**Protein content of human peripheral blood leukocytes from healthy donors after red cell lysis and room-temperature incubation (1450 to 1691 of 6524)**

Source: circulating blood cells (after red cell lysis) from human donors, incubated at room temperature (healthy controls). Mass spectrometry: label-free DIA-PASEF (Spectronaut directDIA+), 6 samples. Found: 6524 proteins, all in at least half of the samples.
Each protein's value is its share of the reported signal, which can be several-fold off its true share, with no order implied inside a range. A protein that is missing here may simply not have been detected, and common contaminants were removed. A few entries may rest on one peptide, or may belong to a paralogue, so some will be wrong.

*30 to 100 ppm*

| gene name | protein name |
| --- | --- |
| A0A1W2PRB8 | Cofactor required for Sp1 transcriptional activation subunit 6 |
| ABHD10 | Palmitoyl-protein thioesterase ABHD10, mitochondrial |
| ABR | Active breakpoint cluster region-related protein |
| ABRACL | Costars family protein ABRACL |
| ACAA1 | 3-ketoacyl-CoA thiolase, peroxisomal |
| ACADS | Short-chain specific acyl-CoA dehydrogenase, mitochondrial |
| ACOX1 | Peroxisomal acyl-coenzyme A oxidase 1 |
| ACSL3 | Fatty acid CoA ligase Acsl3 |
| ADGRG3 | Adhesion G protein-coupled receptor G3 |
| AGBL1 | Cytosolic carboxypeptidase 4 |
| AGFG1 | Arf-GAP domain and FG repeat-containing protein 1 |
| AGO1 | Protein argonaute-1 |
| AIMP2 | Aminoacyl tRNA synthase complex-interacting multifunctional protein 2 |
| ALDH4A1 | Delta-1-pyrroline-5-carboxylate dehydrogenase, mitochondrial |
| ALDH6A1 | Methylmalonate-semialdehyde/malonate-semialdehyde dehydrogenase [acylating], mitochondrial |
| ANKRD44 | Ankyrin repeat domain 44 |
| APOH | Beta-2-glycoprotein 1 |
| ARHGEF7 | Rho guanine nucleotide exchange factor 7 |
| ARL1 | ADP-ribosylation factor-like protein 1 |
| ARL3 | ADP-ribosylation factor-like protein 3 |
| ARL6IP1 | ADP-ribosylation factor-like protein 6-interacting protein 1 |
| ATP6V0A1 | V-type proton ATPase 116 kDa subunit a 1 |
| ATP6V1C1 | V-type proton ATPase subunit C 1 |
| ATXN2L | Ataxin-2-like protein |
| BABAM2 | BRISC and BRCA1-A complex member 2 |
| BRD4 | Bromodomain-containing protein 4 |
| C11orf54 | Ester hydrolase C11orf54 |
| C1QBP | Complement component 1 Q subcomponent-binding protein, mitochondrial |
| C1QC | Complement C1q subcomponent subunit C |
| CAD | Multifunctional protein CAD |
| CARHSP1 | Calcium-regulated heat-stable protein 1 |
| CASP4 | Caspase-4 |
| CCDC22 | Coiled-coil domain-containing protein 22 |
| CD36 | Platelet glycoprotein 4 |
| CEPT1 | Choline/ethanolaminephosphotransferase 1 |
| CLEC12A | C-type lectin domain family 12 member A |
| CLEC5A | C-type lectin domain family 5 member A |
| CLIP1 | CAP-Gly domain-containing linker protein 1 |
| CNPY2 | Protein canopy homolog 2 |
| COPG2 | Coatomer subunit gamma-2 |
| COPS2 | COP9 signalosome complex subunit 2 |
| CORO1B | Coronin-1B |
| COX6B1 | Cytochrome c oxidase subunit 6B1 |
| CPNE2 | Copine-2 |
| CPSF6 | Cleavage and polyadenylation specificity factor subunit 6 |
| CPT1A | Carnitine O-palmitoyltransferase 1, liver isoform |
| CYB5R1 | NADH-cytochrome b5 reductase 1 |
| DAZAP1 | DAZ-associated protein 1 |
| DDX19A | ATP-dependent RNA helicase DDX19A |
| DDX3X | RNA helicase |
| DERA | Deoxyribose-phosphate aldolase |
| DIDO1 | Death-inducer obliterator 1 |
| DKC1 | H/ACA ribonucleoprotein complex subunit DKC1 |
| DNAJA2 | DnaJ homolog subfamily A member 2 |
| DNAJB1 | DnaJ homolog subfamily B member 1 |
| ECHDC1 | Ethylmalonyl-CoA decarboxylase |
| EIF3H | Eukaryotic translation initiation factor 3 subunit H |
| EIF4A2 | Eukaryotic initiation factor 4A-II |
| EIPR1 | EARP and GARP complex-interacting protein 1 |
| EPS15L1 | Epidermal growth factor receptor substrate 15-like 1 |
| ESYT2 | Extended synaptotagmin-2 |
| FAM114A2 | Protein FAM114A2 |
| FAM120A | Constitutive coactivator of PPAR-gamma-like protein 1 |
| FASN | Fatty acid synthase |
| FHL3 | Four and a half LIM domains protein 3 |
| FUCA1 | Tissue alpha-L-fucosidase |
| GALM | Galactose mutarotase |
| GALNS | N-acetylgalactosamine-6-sulfatase |
| GART | Trifunctional purine biosynthetic protein adenosine-3 |
| GATD3 | Glutamine amidotransferase-like class 1 domain-containing protein 3, mitochondrial |
| GBP1 | Guanylate-binding protein 1 |
| GHITM | Growth hormone-inducible transmembrane protein |
| GLB1 | Beta-galactosidase |
| GLTP | Glycolipid transfer protein |
| GM2A | Ganglioside GM2 activator |
| GMPR2 | GMP reductase |
| GPR89A/GPR89B | Golgi pH regulator A |
| GSTM2 | Glutathione S-transferase Mu 2 |
| GZMA | Granzyme A |
| H6PD | GDH/6PGL endoplasmic bifunctional protein |
| HDAC2 | Histone deacetylase 2 |
| HDGFL2 | Hepatoma-derived growth factor-related protein 2 |
| HSPB1 | Heat shock protein beta-1 |
| IFI30 | Gamma-interferon-inducible lysosomal thiol reductase |
| IGHA2 | Immunoglobulin heavy constant alpha 2 (A2m marker) |
| IPO7 | Importin-7 |
| KIF2A | Kinesin-like protein |
| KPNA3 | Importin subunit alpha-4 |
| LAIR1 | Leukocyte associated immunoglobulin like receptor 1 |
| LAMTOR4 | Ragulator complex protein LAMTOR4 |
| LILRA6 | Leukocyte immunoglobulin-like receptor subfamily A member 6 |
| LILRB1 | Leukocyte immunoglobulin like receptor B1 |
| LMAN1 | Protein ERGIC-53 |
| LNPEP | Leucyl-cystinyl aminopeptidase |
| LRRC25 | Leucine-rich repeat-containing protein 25 |
| LUC7L | Putative RNA-binding protein Luc7-like 1 |
| LUC7L2 | Putative RNA-binding protein Luc7-like 2 |
| MAP2K3 | Dual specificity mitogen-activated protein kinase kinase 3 |
| MARS1 | Methionine--tRNA ligase, cytoplasmic |
| MBNL1 | Muscleblind-like protein 1 |
| MESD | LRP chaperone MESD |
| MGLL | Monoglyceride lipase |
| MIEN1 | Migration and invasion enhancer 1 |
| MINDY1 | Ubiquitin carboxyl-terminal hydrolase MINDY-1 |
| MOSPD2 | Motile sperm domain-containing protein 2 |
| MPP1 | 55 kDa erythrocyte membrane protein |
| MSRB1 | Methionine-R-sulfoxide reductase B1 |
| NADSYN1 | Glutamine-dependent NAD(+) synthetase |
| NAE1 | NEDD8-activating enzyme E1 regulatory subunit |
| NDUFA5 | NADH dehydrogenase [ubiquinone] 1 alpha subcomplex subunit 5 |
| NDUFA9 | NADH dehydrogenase [ubiquinone] 1 alpha subcomplex subunit 9, mitochondrial |
| NDUFB10 | NADH dehydrogenase [ubiquinone] 1 beta subcomplex subunit 10 |
| NDUFS2 | NADH dehydrogenase [ubiquinone] iron-sulfur protein 2, mitochondrial |
| NDUFV1 | NADH dehydrogenase [ubiquinone] flavoprotein 1, mitochondrial |
| NECAP2 | Adaptin ear-binding coat-associated protein 2 |
| NMI | N-myc-interactor |
| NPLOC4 | Nuclear protein localization protein 4 homolog |
| NPM1 | Nucleophosmin |
| NUCB2 | Nucleobindin-2 |
| NUDC | Nuclear migration protein nudC |
| NUDT21 | Cleavage and polyadenylation specificity factor subunit 5 |
| NUMA1 | Nuclear mitotic apparatus protein 1 |
| NUMB | Protein numb homolog |
| NUP210 | Nuclear pore membrane glycoprotein 210 |
| OSBPL8 | Oxysterol-binding protein-related protein 8 |
| PCBD1 | Pterin-4-alpha-carbinolamine dehydratase |
| PCNP | PEST proteolytic signal-containing nuclear protein |
| PDAP1 | 28 kDa heat- and acid-stable phosphoprotein |
| PDCD4 | Programmed cell death protein 4 |
| PEPD | Xaa-Pro dipeptidase |
| PFDN5 | Prefoldin subunit 5 |
| PHGDH | D-3-phosphoglycerate dehydrogenase |
| PHKA2 | Phosphorylase b kinase regulatory subunit alpha, liver isoform |
| PICALM | Phosphatidylinositol-binding clathrin assembly protein |
| PIK3AP1 | Phosphoinositide 3-kinase adapter protein 1 |
| PLD1 | Phospholipase D1 |
| PLEKHF1 | Pleckstrin homology domain-containing family F member 1 |
| PMM2 | Phosphomannomutase 2 |
| PNN | Pinin |
| PPIL1 | Peptidyl-prolyl cis-trans isomerase-like 1 |
| PPM1F | Protein phosphatase 1F |
| PPP1R2 | Protein phosphatase inhibitor 2 |
| PPP6C | Serine/threonine-protein phosphatase 6 catalytic subunit |
| PRAMEF33/PRAMEF10 | PRAME family member 33 |
| PREP | Prolyl endopeptidase |
| PRKAG1 | 5'-AMP-activated protein kinase subunit gamma-1 |
| PRKCH | Protein kinase C eta type |
| PSMD3 | 26S proteasome non-ATPase regulatory subunit 3 |
| PSMD8 | 26S proteasome non-ATPase regulatory subunit 8 |
| PTBP3 | Polypyrimidine tract-binding protein 3 |
| PTGS1 | Prostaglandin G/H synthase 1 |
| PTPN1 | Tyrosine-protein phosphatase non-receptor type 1 |
| PTPRE | Receptor-type tyrosine-protein phosphatase epsilon |
| PTTG1IP | Pituitary tumor-transforming gene 1 protein-interacting protein |
| PUF60 | Poly(U)-binding-splicing factor PUF60 |
| RAB37 | Ras-related protein Rab-37 |
| RAB38 | Ras-related protein Rab-38 |
| RAB3GAP2 | Rab3 GTPase-activating protein non-catalytic subunit |
| RAD21 | Double-strand-break repair protein rad21 homolog |
| RALA | Ras-related protein Ral-A |
| RANGAP1 | Ran GTPase-activating protein 1 |
| RARS1 | Arginine--tRNA ligase, cytoplasmic |
| RASSF5 | Ras association domain-containing protein 5 |
| RENBP | N-acylglucosamine 2-epimerase |
| REPS2 | RalBP1-associated Eps domain-containing protein 2 |
| RIPOR2 | Rho family-interacting cell polarization regulator 2 |
| RNF213 | E3 ubiquitin-protein ligase RNF213 |
| RPIA | Ribose-5-phosphate isomerase |
| RPL18A | Large ribosomal subunit protein eL20 |
| RPL23A | Large ribosomal subunit protein uL23 |
| RPL28 | Large ribosomal subunit protein eL28 |
| RPL31 | Large ribosomal subunit protein eL31 |
| RPL34 | Large ribosomal subunit protein eL34 |
| RPS10-NUDT3 | Small ribosomal subunit protein eS10 |
| RPS15 | Small ribosomal subunit protein uS19 |
| RPS20 | Small ribosomal subunit protein uS10 |
| RRAGC | Ras-related GTP-binding protein C |
| SART3 | Spliceosome associated factor 3, U4/U6 recycling protein |
| SEC11A | Signal peptidase complex catalytic subunit SEC11A |
| SEC61B | Protein transport protein Sec61 subunit beta |
| SEC62 | Translocation protein SEC62 |
| SELL | L-selectin |
| SEPTIN2 | Septin-2 |
| SERPINB9 | Serpin B9 |
| SGSH | N-sulphoglucosamine sulphohydrolase |
| SH3GLB1 | Endophilin-B1 |
| SHMT1 | Serine hydroxymethyltransferase, cytosolic |
| SIN3A | Paired amphipathic helix protein Sin3a |
| SMARCA5 | SWI/SNF-related matrix-associated actin-dependent regulator of chromatin subfamily A member 5 |
| SNX6 | Sorting nexin-6 |
| SPTLC2 | Serine palmitoyltransferase 2 |
| SSR1 | Translocon-associated protein subunit alpha |
| SSRP1 | FACT complex subunit SSRP1 |
| STK38 | Serine/threonine-protein kinase 38 |
| STRN | Striatin |
| STT3A | Dolichyl-diphosphooligosaccharide--protein glycosyltransferase subunit STT3A |
| STX11 | Syntaxin-11 |
| STXBP3 | Syntaxin-binding protein 3 |
| SUCLA2 | Succinate--CoA ligase [ADP-forming] subunit beta, mitochondrial |
| SUMO2 | Small ubiquitin-related modifier 2 |
| SVIL | Supervillin |
| SWAP70 | Switch-associated protein 70 |
| SYNE2 | Nesprin-2 |
| TACC3 | Transforming acidic coiled-coil-containing protein 3 |
| TARDBP | TAR DNA-binding protein 43 |
| TARS2 | Threonine--tRNA ligase, mitochondrial |
| TBC1D10C | Carabin |
| TCEA1 | Transcription elongation factor A protein 1 |
| TCN1 | Transcobalamin-1 |
| TFAM | Transcription factor A, mitochondrial |
| THRAP3 | Thyroid hormone receptor-associated protein 3 |
| TIAL1 | Nucleolysin TIAR |
| TIMM13 | Mitochondrial import inner membrane translocase subunit Tim13 |
| TIMP1 | Metalloproteinase inhibitor 1 |
| TIMP2 | Metalloproteinase inhibitor 2 |
| TLR2 | Toll-like receptor 2 |
| TMED7 | Transmembrane emp24 domain-containing protein 7 |
| TNPO3 | Transportin-3 |
| TP53I3 | Quinone oxidoreductase PIG3 |
| TPP1 | Tripeptidyl-peptidase 1 |
| TSNAX | Translin-associated protein X |
| TST | Thiosulfate sulfurtransferase |
| TTC1 | Tetratricopeptide repeat protein 1 |
| TUBA8 | Tubulin alpha-8 chain |
| TXNL4A | Thioredoxin-like protein 4A |
| U2AF1 | Splicing factor U2AF 35 kDa subunit |
| UBA7 | Ubiquitin-like modifier-activating enzyme 7 |
| UBQLN1 | Ubiquilin-1 |
| UPF1 | Regulator of nonsense transcripts 1 |
| UPP1 | Uridine phosphorylase 1 |
| UQCRQ | Cytochrome b-c1 complex subunit 8 |
| VBP1 | Prefoldin subunit 3 |
| VNN1 | Pantetheinase |
| VPS16 | Vacuolar protein sorting-associated protein 16 homolog |
| VPS25 | Vacuolar protein-sorting-associated protein 25 |
| VPS26B | Vacuolar protein sorting-associated protein 26B |
| VPS33A | Vacuolar protein sorting-associated protein 33A |
| VPS4B | Vacuolar protein sorting-associated protein 4B |
| VSIG8 | V-set and immunoglobulin domain-containing protein 8 |
| WASHC5 | WASH complex subunit 5 |
| WDFY1 | WD repeat and FYVE domain-containing protein 1 |
| ZFP64 | Zinc finger protein 64 |